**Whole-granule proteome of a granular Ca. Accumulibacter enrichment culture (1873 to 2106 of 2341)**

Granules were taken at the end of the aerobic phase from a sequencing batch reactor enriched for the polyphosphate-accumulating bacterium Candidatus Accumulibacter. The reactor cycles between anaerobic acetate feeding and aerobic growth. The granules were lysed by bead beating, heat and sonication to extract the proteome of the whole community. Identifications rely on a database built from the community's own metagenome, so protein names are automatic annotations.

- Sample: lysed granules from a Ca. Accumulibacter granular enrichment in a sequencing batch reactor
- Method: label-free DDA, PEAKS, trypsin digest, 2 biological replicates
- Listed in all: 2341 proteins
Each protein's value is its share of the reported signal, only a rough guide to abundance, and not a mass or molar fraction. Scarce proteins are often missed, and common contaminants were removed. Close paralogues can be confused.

rank	gene or accession	protein	amount (ppm)	seen in
1873	BvO1_Prokka_29778	hypothetical protein	6.6	2/2
1874	BvO1_Prokka_93255	DNA ligase	6.6	2/2
1875	BvO1_Prokka_36106	Tartrate dehydrogenase/decarboxylase	6.6	2/2
1876	BvO1_Prokka_11801	Outer membrane porin F	6.6	2/2
1877	BvO1_Prokka_18315	Carbonic anhydrase	6.6	1/2
1878	BvO1_Prokka_23682	hypothetical protein	6.5	2/2
1879	BvO1_Prokka_16304	Cell division topological specificity factor	6.4	2/2
1880	BvO2_Prokka_123834	S-adenosylmethionine synthase	6.4	1/2
1881	BvO2_Prokka_93741	S-adenosylmethionine synthase	6.4	1/2
1882	BvO1_Prokka_38738	S-adenosylmethionine synthase	6.4	1/2
1883	BvO4_Prokka_103299	S-adenosylmethionine synthase	6.4	1/2
1884	BvO2_Prokka_121892	S-adenosylmethionine synthase	6.4	1/2
1885	BvO4_Prokka_111617	S-adenosylmethionine synthase	6.4	1/2
1886	BvO1_Prokka_83943	Leucine- isoleucine- valine- threonine- and alanine-binding protein	6.4	2/2
1887	BvO1_Prokka_51798	Bifunctional uridylyltransferase/uridylyl-removing enzyme	6.4	2/2
1888	BvO1_Prokka_89482	Tungsten-containing aldehyde ferredoxin oxidoreductase	6.4	2/2
1889	BvO1_Prokka_22392	putative 4-deoxy-4-formamido-L-arabinose-phosphoundecaprenol deformylase ArnD	6.4	2/2
1890	BvO1_Prokka_122871	2.4.1.250~~~mshA~~~D-inositol-3-phosphate glycosyltransferase	6.4	2/2
1891	BvO1_Prokka_35317	hypothetical protein	6.4	2/2
1892	BvO3_Prokka_75119	hypothetical protein	6.3	2/2
1893	BvO1_Prokka_44253	hypothetical protein	6.3	2/2
1894	BvO1_Prokka_14552	~~~btuB~~~Vitamin B12 transporter BtuB	6.3	2/2
1895	BvO1_Prokka_18955	Cytochrome c oxidase subunit 2	6.3	2/2
1896	BvO1_Prokka_14349	Glyceraldehyde-3-phosphate dehydrogenase	6.3	2/2
1897	BvO1_Prokka_79383	50S ribosomal protein L6	6.3	2/2
1898	BvO1_Prokka_52529	hypothetical protein	6.3	1/2
1899	BvO1_Prokka_62032	Acetoacetyl-CoA reductase	6.3	1/2
1900	BvO1_Prokka_33985	hypothetical protein	6.3	2/2
1901	BvO1_Prokka_16324	Cyclic di-GMP phosphodiesterase PdeB	6.2	2/2
1902	BvO1_Prokka_50195	Fimbrial assembly protein PilQ	6.2	2/2
1903	BvO4_Prokka_93139	Outer membrane porin F	6.1	1/2
1904	BvO1_Prokka_105359	3' 5'-nucleoside bisphosphate phosphatase	6.1	2/2
1905	BvO2_Prokka_32923	NADP-reducing hydrogenase subunit HndC	6.1	2/2
1906	BvO3_Prokka_105858	putative 3-hydroxyacyl-CoA dehydrogenase	6	1/2
1907	BvO1_Prokka_63269	Rhamnosyl O-methyltransferase	6	2/2
1908	BvO1_Prokka_80182	hypothetical protein	6	1/2
1909	BvO2_Prokka_62976	Elongation factor Tu	6	1/2
1910	BvO1_Prokka_27712	Leupeptin-inactivating enzyme 1	6	1/2
1911	BvO1_Prokka_55008	50S ribosomal protein L7/L12	6	1/2
1912	BvO1_Prokka_23060	Acetate--CoA ligase	6	2/2
1913	BvO1_Prokka_118514	Glycolate oxidase iron-sulfur subunit	5.9	2/2
1914	BvO1_Prokka_36053	Glycogen operon protein GlgX	5.9	2/2
1915	BvO1_Prokka_72102	30S ribosomal protein S12	5.9	1/2
1916	BvO1_Prokka_125091	hypothetical protein	5.9	2/2
1917	BvO1_Prokka_83542	Pesticin receptor	5.8	2/2
1918	BvO1_Prokka_02055	hypothetical protein	5.8	2/2
1919	BvO4_Prokka_105617	Elongation factor Tu	5.8	2/2
1920	BvO1_Prokka_114175	hypothetical protein	5.8	2/2
1921	BvO3_Prokka_152478	S-adenosylmethionine synthase	5.8	2/2
1922	BvO1_Prokka_80621	Histidine--tRNA ligase	5.7	2/2
1923	BvO1_Prokka_105101	Glutathione S-transferase P	5.7	1/2
1924	BvO1_Prokka_45031	Fumarate reductase iron-sulfur subunit	5.6	1/2
1925	BvO1_Prokka_19828	Major capsid protein	5.6	1/2
1926	BvO1_Prokka_98530	Methylmalonyl-CoA mutase large subunit	5.6	1/2
1927	BvO4_Prokka_161549	Protein XP55	5.6	1/2
1928	BvO1_Prokka_67218	putative low-affinity inorganic phosphate transporter	5.6	2/2
1929	BvO1_Prokka_07485	Tyrosine--tRNA ligase	5.6	2/2
1930	BvO1_Prokka_61965	Pyruvate-flavodoxin oxidoreductase	5.6	2/2
1931	BvO3_Prokka_54590	Propionyl-CoA carboxylase carboxyltransferase subunit	5.6	1/2
1932	BvO1_Prokka_47690	Chaperone protein DnaK	5.5	1/2
1933	BvO1_Prokka_78410	hypothetical protein	5.5	2/2
1934	BvO1_Prokka_50781	Carboxylesterase 2	5.5	2/2
1935	BvO1_Prokka_22706	hypothetical protein	5.5	2/2
1936	BvO1_Prokka_46353	hypothetical protein	5.5	1/2
1937	BvO1_Prokka_04340	Isocitrate dehydrogenase	5.5	2/2
1938	BvO1_Prokka_43719	Elongation factor G	5.5	1/2
1939	BvO1_Prokka_43948	Vitamin B12 transporter BtuB	5.4	1/2
1940	BvO1_Prokka_45277	Phosphoglucomutase	5.4	2/2
1941	BvO1_Prokka_98531	Methylmalonyl-CoA mutase	5.4	2/2
1942	BvO1_Prokka_03393	Hydroxyacylglutathione hydrolase GloC	5.3	2/2
1943	BvO1_Prokka_53554	Stringent starvation protein A	5.3	2/2
1944	BvO1_Prokka_122647	O-acetylserine sulfhydrylase	5.3	1/2
1945	BvO1_Prokka_10496	Dihydrolipoyl dehydrogenase	5.3	2/2
1946	BvO2_Prokka_28544	DNA-directed RNA polymerase subunit beta'	5.3	2/2
1947	BvO1_Prokka_46672	hypothetical protein	5.3	2/2
1948	BvO1_Prokka_03385	Dihydrolipoyl dehydrogenase	5.3	2/2
1949	BvO1_Prokka_12130	Recombination-associated protein RdgC	5.2	2/2
1950	BvO1_Prokka_52886	hypothetical protein	5.2	1/2
1951	BvO1_Prokka_45336	Motility protein A	5.2	1/2
1952	BvO1_Prokka_126678	putative metal-dependent hydrolase	5.2	2/2
1953	BvO1_Prokka_71811	Magnesium and cobalt efflux protein CorC	5.2	2/2
1954	BvO1_Prokka_19148	hypothetical protein	5.2	1/2
1955	BvO1_Prokka_46931	Cytochrome c-552	5.2	1/2
1956	BvO1_Prokka_26171	30S ribosomal protein S3	5.2	2/2
1957	BvO1_Prokka_77155	putative cold shock protein y4cH	5.2	2/2
1958	BvO1_Prokka_128509	(2S)-methylsuccinyl-CoA dehydrogenase	5.1	1/2
1959	BvO1_Prokka_25501	DNA topoisomerase 3	5.1	2/2
1960	BvO1_Prokka_15565	UDP-N-acetylmuramate--L-alanyl-gamma-D-glutamyl-meso-2 6-diaminoheptandioate ligase	5.1	2/2
1961	BvO1_Prokka_58324	Chaperone protein DnaK	5.1	2/2
1962	BvO1_Prokka_55172	hypothetical protein	5.1	1/2
1963	BvO1_Prokka_67211	Peptide methionine sulfoxide reductase MsrA 2	5.1	2/2
1964	BvO1_Prokka_45278	Glucose-1-phosphate adenylyltransferase	5.1	1/2
1965	BvO1_Prokka_22243	dTDP-4-dehydrorhamnose 3 5-epimerase	5	2/2
1966	BvO3_Prokka_21950	NADH-quinone oxidoreductase subunit D	5	1/2
1967	BvO1_Prokka_58276	NADH-quinone oxidoreductase subunit D	5	1/2
1968	BvO1_Prokka_63879	hypothetical protein	5	2/2
1969	BvO1_Prokka_60967	Peptidyl-Asp metalloendopeptidase	5	2/2
1970	BvO4_Prokka_66355	30S ribosomal protein S5	5	1/2
1971	BvO3_Prokka_30835	30S ribosomal protein S5	5	1/2
1972	BvO4_Prokka_175021	TonB-dependent receptor SusC	5	2/2
1973	BvO1_Prokka_120170	Superoxide dismutase	5	2/2
1974	BvO1_Prokka_119359	hypothetical protein	4.9	2/2
1975	BvO1_Prokka_128514	Malyl-CoA/beta-methylmalyl-CoA/citramalyl-CoA lyase	4.9	2/2
1976	BvO1_Prokka_41240	hypothetical protein	4.9	1/2
1977	BvO1_Prokka_101369	putative 3-hydroxyacyl-CoA dehydrogenase	4.9	2/2
1978	BvO1_Prokka_79378	50S ribosomal protein L14	4.8	2/2
1979	BvO1_Prokka_53052	hypothetical protein	4.8	1/2
1980	BvO1_Prokka_65995	30S ribosomal protein S2	4.8	2/2
1981	BvO1_Prokka_20690	Enoyl-[acyl-carrier-protein] reductase	4.8	1/2
1982	BvO1_Prokka_25217	hypothetical protein	4.8	2/2
1983	BvO1_Prokka_60508	putative 17.7 kDa protein in bps2 3'region	4.8	1/2
1984	BvO1_Prokka_07725	putative type I restriction enzymeP M protein	4.8	2/2
1985	BvO3_Prokka_112804	Vitamin B12 transporter BtuB	4.7	1/2
1986	BvO2_Prokka_114265	Pesticin receptor	4.7	1/2
1987	BvO1_Prokka_120552	CDP-6-deoxy-L-threo-D-glycero-4-hexulose-3-dehydrase reductase	4.7	2/2
1988	BvO1_Prokka_72757	hypothetical protein	4.7	2/2
1989	BvO3_Prokka_85984	DNA-directed RNA polymerase subunit beta'	4.7	1/2
1990	BvO1_Prokka_108855	O-acetyl-L-homoserine sulfhydrylase 1	4.7	1/2
1991	BvO1_Prokka_04045	50S ribosomal protein L6	4.6	2/2
1992	BvO1_Prokka_61037	hypothetical protein	4.6	2/2
1993	BvO1_Prokka_50768	Small heat shock protein C2	4.6	2/2
1994	BvO1_Prokka_12448	Tellurium resistance protein TerB	4.6	1/2
1995	BvO1_Prokka_103881	Membrane-bound lytic murein transglycosylase B	4.6	2/2
1996	BvO1_Prokka_65607	Putrescine-binding periplasmic protein SpuD	4.6	1/2
1997	BvO1_Prokka_24687	Putrescine-binding periplasmic protein SpuD	4.6	1/2
1998	BvO1_Prokka_07670	UDP-N-acetylmuramoylalanine--D-glutamate ligase	4.6	2/2
1999	BvO1_Prokka_18011	Protein oar	4.6	2/2
2000	BvO1_Prokka_81095	Pyruvate phosphate dikinase	4.6	2/2
2001	BvO1_Prokka_31391	NAD(P) transhydrogenase subunit alpha	4.6	2/2
2002	BvO1_Prokka_33550	hypothetical protein	4.5	2/2
2003	BvO1_Prokka_125981	hypothetical protein	4.5	2/2
2004	BvO1_Prokka_36582	Fumarate hydratase class I anaerobic	4.5	1/2
2005	BvO2_Prokka_87834	ATP synthase subunit alpha	4.5	1/2
2006	BvO1_Prokka_80594	Glycogen synthase	4.5	2/2
2007	BvO1_Prokka_98372	3-methylmercaptopropionyl-CoA dehydrogenase	4.5	2/2
2008	BvO1_Prokka_47275	hypothetical protein	4.5	2/2
2009	BvO1_Prokka_35582	Vitamin B12 transporter BtuB	4.5	2/2
2010	BvO1_Prokka_108432	Succinate dehydrogenase iron-sulfur subunit	4.5	1/2
2011	BvO1_Prokka_95963	Universal stress protein	4.5	2/2
2012	BvO2_Prokka_55858	hypothetical protein	4.4	1/2
2013	BvO4_Prokka_61550	Polyribonucleotide nucleotidyltransferase	4.4	2/2
2014	BvO2_Prokka_49179	S-adenosylmethionine synthase	4.4	1/2
2015	BvO3_Prokka_34140	Succinyl-CoA:3-ketoacid coenzyme A transferase subunit A	4.3	2/2
2016	BvO1_Prokka_63455	Beta sliding clamp	4.3	2/2
2017	BvO1_Prokka_129608	hypothetical protein	4.3	2/2
2018	BvO1_Prokka_55595	hypothetical protein	4.3	1/2
2019	BvO1_Prokka_72037	Ketol-acid reductoisomerase (NADP(+))	4.3	1/2
2020	BvO1_Prokka_83654	ATP synthase subunit beta	4.2	1/2
2021	BvO1_Prokka_46366	hypothetical protein	4.2	1/2
2022	BvO1_Prokka_22258	Sirohydrochlorin cobaltochelatase	4.2	2/2
2023	BvO1_Prokka_69223	50S ribosomal protein L20	4.2	1/2
2024	BvO2_Prokka_06508	S-adenosylmethionine synthase	4.2	1/2
2025	BvO1_Prokka_113965	Porin Omp2b	4.2	2/2
2026	BvO1_Prokka_15558	Cytochrome c oxidase assembly protein CtaG	4.2	2/2
2027	BvO1_Prokka_79026	Aspartate-semialdehyde dehydrogenase	4.2	1/2
2028	BvO4_Prokka_00053	hypothetical protein	4.2	2/2
2029	BvO1_Prokka_16301	2-octaprenyl-6-methoxyphenol hydroxylase	4.2	2/2
2030	BvO1_Prokka_68793	N-acetylmuramoyl-L-alanine amidase XlyB	4.2	2/2
2031	BvO1_Prokka_129601	hypothetical protein	4.1	2/2
2032	BvO1_Prokka_48087	Nitrogen regulatory protein P-II	4.1	2/2
2033	BvO1_Prokka_78619	Lipoprotein-releasing system transmembrane protein LolC	4.1	2/2
2034	BvO3_Prokka_61505	hypothetical protein	4.1	2/2
2035	BvO1_Prokka_113450	hypothetical protein	4.1	1/2
2036	BvO1_Prokka_107334	Glutamate dehydrogenase	4.1	2/2
2037	BvO1_Prokka_57402	Response regulator MprA	4	2/2
2038	BvO1_Prokka_46137	Glutamyl-tRNA(Gln) amidotransferase subunit A	4	1/2
2039	BvO1_Prokka_119783	Stress response protein SCP2	4	2/2
2040	BvO2_Prokka_58869	hypothetical protein	3.9	2/2
2041	BvO1_Prokka_51810	UDP-3-O-acylglucosamine N-acyltransferase	3.9	2/2
2042	BvO1_Prokka_89374	hypothetical protein	3.9	1/2
2043	BvO3_Prokka_02918	Putative RNA-binding protein RbpE	3.9	1/2
2044	BvO1_Prokka_76047	Putative RNA-binding protein RbpE	3.9	1/2
2045	BvO3_Prokka_12866	Polyphosphate:ADP/GDP phosphotransferase	3.9	1/2
2046	BvO1_Prokka_72804	Citrate synthase 1	3.9	1/2
2047	BvO1_Prokka_47833	Fructose-bisphosphate aldolase	3.9	1/2
2048	BvO1_Prokka_21573	Polyribonucleotide nucleotidyltransferase	3.9	1/2
2049	BvO2_Prokka_17249	Nitrogen regulatory protein P-II	3.9	1/2
2050	BvO3_Prokka_115787	Leucine- isoleucine- valine- threonine- and alanine-binding protein	3.9	2/2
2051	BvO1_Prokka_125044	Aliphatic amidase expression-regulating protein	3.8	2/2
2052	BvO1_Prokka_17142	Dipeptidyl aminopeptidase BIII	3.8	2/2
2053	BvO1_Prokka_04012	FKBP-type peptidyl-prolyl cis-trans isomerase FkpA	3.8	2/2
2054	BvO1_Prokka_02860	Phosphoserine aminotransferase	3.8	2/2
2055	BvO1_Prokka_77483	Adenylate cyclase	3.8	1/2
2056	BvO1_Prokka_68854	Propionyl-CoA carboxylase beta chain	3.8	2/2
2057	BvO1_Prokka_35310	Potassium channel protein 1	3.8	2/2
2058	BvO1_Prokka_124176	Elongation factor Tu	3.8	2/2
2059	BvO4_Prokka_29686	UvrABC system protein A	3.7	1/2
2060	BvO1_Prokka_128056	Glutamate/aspartate import solute-binding protein	3.7	2/2
2061	BvO1_Prokka_57170	Succinate--CoA ligase	3.7	2/2
2062	BvO1_Prokka_51786	D-beta-D-heptose 7-phosphate kinase	3.7	2/2
2063	BvO1_Prokka_118515	Acetyl-coenzyme A synthetase	3.7	2/2
2064	BvO1_Prokka_95157	hypothetical protein	3.7	1/2
2065	BvO1_Prokka_78396	hypothetical protein	3.7	1/2
2066	BvO1_Prokka_47193	HTH-type transcriptional regulator NsrR	3.7	2/2
2067	BvO1_Prokka_12010	3-octaprenyl-4-hydroxybenzoate carboxy-lyase	3.7	2/2
2068	BvO1_Prokka_89116	hypothetical protein	3.7	2/2
2069	BvO4_Prokka_29973	L-threonine dehydratase biosynthetic IlvA	3.7	1/2
2070	BvO2_Prokka_61839	50S ribosomal protein L1	3.6	2/2
2071	BvO1_Prokka_27717	Hemagglutinin/proteinase	3.6	2/2
2072	BvO2_Prokka_97009	60 kDa chaperonin	3.6	2/2
2073	BvO2_Prokka_84747	50S ribosomal protein L1	3.6	1/2
2074	BvO1_Prokka_86262	Response regulator PleD	3.6	2/2
2075	BvO3_Prokka_119400	TonB-dependent receptor SusC	3.6	1/2
2076	BvO1_Prokka_35287	hypothetical protein	3.6	2/2
2077	BvO1_Prokka_90443	K(+)-insensitive pyrophosphate-energized proton pump	3.6	1/2
2078	BvO1_Prokka_04793	Ethylmalonyl-CoA mutase	3.6	2/2
2079	BvO3_Prokka_165732	DNA-directed RNA polymerase subunit beta	3.6	1/2
2080	BvO1_Prokka_33194	DNA-directed RNA polymerase subunit beta	3.6	1/2
2081	BvO1_Prokka_124177	sn-glycerol-3-phosphate-binding periplasmic protein UgpB	3.6	1/2
2082	BvO3_Prokka_09121	Malate dehydrogenase	3.6	1/2
2083	BvO1_Prokka_10707	~~~btuB~~~Vitamin B12 transporter BtuB	3.5	1/2
2084	BvO1_Prokka_47170	hypothetical protein	3.5	2/2
2085	BvO1_Prokka_15487	putative iron-sulfur protein	3.5	1/2
2086	BvO1_Prokka_61249	K(+)-insensitive pyrophosphate-energized proton pump	3.5	1/2
2087	BvO1_Prokka_09112	Superoxide dismutase	3.5	1/2
2088	BvO1_Prokka_20438	60 kDa chaperonin	3.5	1/2
2089	BvO1_Prokka_99562	hypothetical protein	3.5	1/2
2090	BvO1_Prokka_12032	hypothetical protein	3.5	2/2
2091	BvO1_Prokka_27145	hypothetical protein	3.5	1/2
2092	BvO3_Prokka_38963	31 kDa immunogenic protein	3.5	1/2
2093	BvO1_Prokka_69749	Ketol-acid reductoisomerase (NADP(+))	3.5	1/2
2094	BvO1_Prokka_77552	hypothetical protein	3.4	2/2
2095	BvO1_Prokka_64203	Penicillin-binding protein 1A	3.4	2/2
2096	BvO2_Prokka_131874	hypothetical protein	3.4	1/2
2097	BvO3_Prokka_25880	50S ribosomal protein L5	3.4	1/2
2098	BvO1_Prokka_68259	hypothetical protein	3.4	1/2
2099	BvO1_Prokka_71507	Glutamine synthetase	3.3	1/2
2100	BvO1_Prokka_84956	Pyruvate dehydrogenase E1 component	3.3	1/2
2101	BvO1_Prokka_42054	Beta sliding clamp	3.3	2/2
2102	BvO1_Prokka_53340	Citrate synthase	3.3	2/2
2103	BvO1_Prokka_04806	2 3 4 5-tetrahydropyridine-2 6-dicarboxylate N-succinyltransferase	3.3	2/2
2104	BvO3_Prokka_142941	Glutathione-binding protein GsiB	3.2	1/2
2105	BvO1_Prokka_91458	Glutathione-binding protein GsiB	3.2	1/2
2106	BvO1_Prokka_78601	hypothetical protein	3.2	2/2